== Rho-GAP domain-containing protein (CELE_Y92H12BL.7) in Caenorhabditis elegans ==

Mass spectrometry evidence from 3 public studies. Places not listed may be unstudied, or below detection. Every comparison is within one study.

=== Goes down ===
insoluble protein aggregates from Caenorhabditis elegans; day 6 vs day 0, wild type: quantified only in wt D0 (n=3)
insoluble fraction of lysate from non-synchronized hsp-17 deletion Caenorhabditis elegans heated at 37 °C; added Sip1 vs no added chaperone: 3.1x (n=4)

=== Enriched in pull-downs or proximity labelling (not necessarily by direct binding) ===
streptavidin pull-downs of biotinylated proteins from whole Caenorhabditis elegans animals; DAF-16::TurboID pull-down vs control line pull-down, wild-type background: quantified only in DAF-16 wild type (n=3)